# Serpin B6 (serpinb14) in Danio rerio

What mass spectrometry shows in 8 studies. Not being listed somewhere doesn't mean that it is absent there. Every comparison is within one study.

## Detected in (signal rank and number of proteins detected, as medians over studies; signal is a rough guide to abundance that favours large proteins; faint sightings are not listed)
gastrointestinal tract: #35 of 1700 (1 study)
sperm: #260 of 4700 (1 study)
eye: #490 of 2700 (1 study)
embryo: #1200 of 7700 (1 study)
PAC2 cells: #1200 of 6400 (1 study)
larva: #1400 of 6000 (1 study)
liver: #1700 of 5200 (1 study)
atrium: #2600 of 5300 (1 study)
ventricle: #2700 of 5000 (1 study)

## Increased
day 14 (stationary phase) vs day 8 (exponential phase), in zebrafish PAC2 embryonic cell line cultured cells: 1.8x (n=4)
day 28 (late stationary phase) vs day 4 (early exponential phase), in zebrafish PAC2 embryonic cell line cultured cells: 2.2x (n=3)
day 18 (early stationary phase) vs day 7 (mid-exponential phase), in zebrafish PAC2 embryonic cell line cultured cells: 2.4x (n=3)